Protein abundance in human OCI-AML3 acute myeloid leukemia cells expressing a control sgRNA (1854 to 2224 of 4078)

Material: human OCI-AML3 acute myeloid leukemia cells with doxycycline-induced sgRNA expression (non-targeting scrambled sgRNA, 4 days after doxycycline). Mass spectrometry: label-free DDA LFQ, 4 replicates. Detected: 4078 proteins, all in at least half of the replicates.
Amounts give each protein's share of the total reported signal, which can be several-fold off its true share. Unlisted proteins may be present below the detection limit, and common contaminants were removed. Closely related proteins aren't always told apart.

gene	share (ppm)	found_in
MAP2K1	56	4/4
BAG6	56	4/4
NUP160	56	4/4
CUL2	56	4/4
PRPF4	56	4/4
SUPT6H	56	4/4
MRPS7	56	4/4
EIF2B3	56	4/4
NELFB	56	4/4
CDC40	56	4/4
SH3BP1	56	4/4
GCDH	56	4/4
CCDC6	56	4/4
GSDMD	55	4/4
DHCR7	55	4/4
CD99	55	4/4
SNRPB2	55	4/4
UFM1	55	4/4
PBK	55	4/4
SPART	55	4/4
P4HA1	55	4/4
QKI	55	4/4
BAZ1B	55	4/4
KIF15	55	4/4
CTNNBL1	55	4/4
CHURC1	55	4/4
GSS	55	4/4
MTM1	55	4/4
DR1	55	4/4
CFAP20	55	4/4
TRIR	55	4/4
NSDHL	55	4/4
SART1	55	4/4
PRTN3	54	4/4
DUSP12	54	4/4
TXNL4A	54	4/4
CD14	54	4/4
APOBEC3C	54	4/4
CNOT2	54	4/4
MRPL24	54	4/4
DARS2	54	4/4
SEC24C	54	4/4
BCAS2	54	4/4
DSTN	54	4/4
AGO2	54	4/4
THBD	54	4/4
MYG1	54	4/4
AP3M1	54	4/4
NDUFS5	54	4/4
QDPR	54	4/4
GNA13	54	4/4
RFC2	54	4/4
LARP7	54	4/4
DPP3	54	4/4
BRCC3	54	4/4
CDC123	54	4/4
EPS15L1	53	4/4
THOC3	53	4/4
FAM136A	53	4/4
SDHD	53	4/4
NUDT16L1	53	4/4
CCDC12	53	4/4
FAM50A	53	4/4
OAT	53	4/4
MRPL17	53	4/4
NUP85	53	4/4
LTV1	53	4/4
ARHGAP4	53	4/4
RPE	53	4/4
NLN	53	4/4
ITSN1	53	4/4
NT5C2	53	4/4
NOC2L	53	4/4
ZRANB2	53	4/4
DCUN1D5	53	4/4
PGP	53	4/4
NUDT4	53	4/4
AHCYL1/AHCYL2	53	4/4
CPSF3	53	4/4
RMDN1	53	4/4
VKORC1L1	53	3/4
DDI2	53	4/4
SMAD4	53	4/4
RFC3	53	4/4
MRPS16	53	4/4
POLR1A	52	4/4
PGRMC2	52	4/4
LANCL2	52	4/4
IVD	52	4/4
ROCK2	52	4/4
NCF4	52	4/4
FMNL1	52	4/4
CTBP2	52	4/4
UFL1	52	4/4
MRPL38	52	4/4
IGF2R	52	4/4
UBE2Q1	52	4/4
TMEM165	52	4/4
SLC29A1	52	4/4
OXA1L	52	4/4
PTDSS1	52	4/4
WDR36	52	4/4
RBBP5	52	4/4
TMED7	52	4/4
STK4	52	4/4
PWP2	52	4/4
MFAP1	52	4/4
IKBIP	52	4/4
MRPL4	52	4/4
FADD	52	3/4
SEC16A	51	4/4
HMGCS1	51	4/4
SRPK1	51	4/4
MSH2	51	4/4
NDUFA2	51	4/4
CLPTM1L	51	4/4
DMAP1	51	3/4
SCRIB	51	4/4
NUP133	51	4/4
LILRB4	51	4/4
PUS1	51	4/4
FNBP1	51	4/4
RNASEH2C	51	4/4
RAB21	51	4/4
CARM1	51	4/4
GNL1	51	4/4
COX20	51	4/4
TMEM70	51	4/4
FAM120A	50	4/4
UAP1	50	4/4
TRAPPC3	50	4/4
RDX	50	4/4
LNPEP	50	4/4
AFG3L2	50	4/4
NDUFV2	50	4/4
RAB27A	50	4/4
SLC12A2	50	3/4
WDFY4	50	4/4
ABHD10	50	4/4
TRAPPC1	50	4/4
EMC1	50	4/4
CHRAC1	50	4/4
CNOT1	50	4/4
SLC2A1	50	4/4
NIPBL	50	4/4
ESF1	50	4/4
CRTAP	50	4/4
AKR7A2	50	4/4
PSMB9	50	4/4
DERL1	50	4/4
NUP43	50	4/4
ZNF326	50	4/4
AGFG1	50	4/4
MTA1	49	4/4
NDUFAF2	49	4/4
RBM10	49	4/4
GALM	49	4/4
KIDINS220	49	4/4
NIPSNAP2	49	4/4
PARVG	49	4/4
CLPB	49	4/4
S100A6	49	4/4
SPAG9	49	4/4
MPHOSPH8	49	4/4
PPP4C	49	4/4
RSL24D1	49	4/4
KIF2A	49	4/4
MAPRE2	49	4/4
TBC1D9B	49	3/4
GTPBP1	49	4/4
PSMG1	49	4/4
RFC5	49	4/4
UBE2O	49	4/4
XPO7	49	4/4
TEX2	49	4/4
CDC23	49	4/4
UTP3	49	4/4
MRPS23	49	4/4
MCMBP	49	4/4
NCBP2	49	4/4
RRP7A	49	4/4
CPSF1	49	4/4
WDR26	49	4/4
NTMT1	49	4/4
MEPCE	49	4/4
PRCP	49	4/4
NOP53	49	4/4
CFAP298	49	4/4
IFI35	48	4/4
CFD	48	4/4
HNRNPLL	48	4/4
PPP1R2/PPP1R2B	48	4/4
ERGIC2	48	3/4
PPP1R12A	48	4/4
RPF2	48	4/4
NIBAN2	48	4/4
COLGALT1	48	4/4
BOD1L1	48	3/4
FLOT1	48	4/4
NOL11	48	4/4
PLPBP	48	4/4
GATAD2B	48	4/4
CCNK	48	4/4
POLD1	48	4/4
STOM	48	4/4
KPNA3	48	4/4
NDUFV1	48	4/4
PAM16	47	3/4
GNPNAT1	47	4/4
MAP7D1	47	4/4
SETD3	47	4/4
JMJD6	47	4/4
POLR2C	47	4/4
PAPOLA	47	4/4
SBDS	47	4/4
JPT2	47	4/4
ADPGK	47	4/4
NSUN5	47	4/4
DCTPP1	47	4/4
RBM42	47	4/4
SEC23IP	47	4/4
POLR2L	47	4/4
HIP1	47	4/4
HLA-C	47	2/4
TRIP12	47	4/4
RFC4	47	4/4
IRF8	47	4/4
GLB1	46	4/4
MFSD10	46	4/4
PPP2R5D	46	4/4
BCAT2	46	4/4
LAS1L	46	4/4
UTRN	46	4/4
LRCH4	46	4/4
SOAT1	46	4/4
SNX6	46	4/4
HDDC2	46	4/4
NUP98	46	4/4
LAMTOR3	46	4/4
RELA	46	4/4
IWS1	46	4/4
TMCO1	46	4/4
MRPS22	46	4/4
ARID1A	46	4/4
SDCBP	46	4/4
AK4	46	4/4
BLVRB	46	4/4
ATG7	46	4/4
EEA1	46	4/4
ACAP2	46	4/4
NUP214	46	4/4
NUP58	46	4/4
GLA	46	4/4
SHMT1	46	4/4
RP2	46	4/4
TXNDC9	46	4/4
SPTBN1	45	4/4
KYAT3	45	4/4
RNF20	45	4/4
ITGA4	45	4/4
GGT1/GGT2P/GGT3P	45	4/4
MOV10	45	4/4
ABCD3	45	4/4
SDF2L1	45	4/4
GORASP2	45	4/4
ANKFY1	45	4/4
MSTO1	45	4/4
MPHOSPH10	45	4/4
UTP18	45	4/4
GRN	45	4/4
GEMIN4	45	4/4
ECI2	45	4/4
NDUFAF4	45	4/4
MRPL54	45	4/4
PATL1	45	4/4
PRKACG	45	2/4
WDR46	45	4/4
NCSTN	45	4/4
ATP6V0D1	45	4/4
SAP30BP	45	4/4
NUDT3	45	4/4
LACTB2	45	4/4
BRAT1	45	4/4
MDN1	45	4/4
UNC93B1	45	4/4
LYPLAL1	45	4/4
TRAM1	45	4/4
PTPN11	45	4/4
ALDH3A2	45	4/4
SLC25A22	45	4/4
PLOD3	45	4/4
DCTD	45	4/4
GCSH	45	2/4
FDFT1	45	4/4
SCFD1	45	4/4
DNAAF5	44	4/4
MAPKAPK3	44	4/4
MRPL2	44	4/4
UROD	44	4/4
DCAF13	44	4/4
SYAP1	44	4/4
NDUFA6	44	4/4
FDXR	44	4/4
BCL2	44	4/4
ACADSB	44	4/4
ADGRE5	44	4/4
PPP4R2	44	4/4
EXOSC2	44	4/4
NMI	44	4/4
SELENOF	44	4/4
STAT6	44	4/4
NCAM1	44	4/4
AKAP8L	44	4/4
RBM22	44	4/4
STK10	44	4/4
ATXN2L	44	4/4
BDH1	44	4/4
RBBP6	44	4/4
HMGN1	44	2/4
MIX23	44	4/4
DNAJC13	44	4/4
COA7	44	4/4
OTUD6B	43	4/4
EIF2B4	43	4/4
NELFCD	43	4/4
SH3GL1	43	4/4
SART3	43	4/4
SPR	43	4/4
SRI	43	4/4
PITHD1	43	4/4
ERLIN1	43	4/4
SHC1	43	4/4
ZC3H4	43	4/4
PLA2G4A	43	4/4
MDC1	43	4/4
DNAJC3	43	4/4
MESD	43	4/4
UBE2G2	43	4/4
NCAPH	43	4/4
AGK	43	4/4
UQCRQ	43	4/4
SF3B5	43	4/4
GIT2	43	4/4
SCLY	43	4/4
CUL3	43	4/4
GOLGB1	43	4/4
TMEM87A	43	4/4
RAB32	43	4/4
WAPL	43	4/4
ILK	43	4/4
RAD50	43	4/4
DPM1	43	4/4
ARFIP1	42	4/4
ACSL3	42	4/4
AKAP8	42	4/4
THYN1	42	4/4
SNAP23	42	4/4
NUP88	42	4/4
ATP13A1	42	4/4
POLDIP2	42	4/4
PIK3CG	42	4/4
MBD2	42	4/4
PEPD	42	4/4
ATAD1	42	4/4
CAMK1	42	4/4
EDC3	42	4/4
FADS1	42	4/4
EXOSC10	42	4/4
PDE12	42	4/4
RNF114	42	4/4
BROX	42	4/4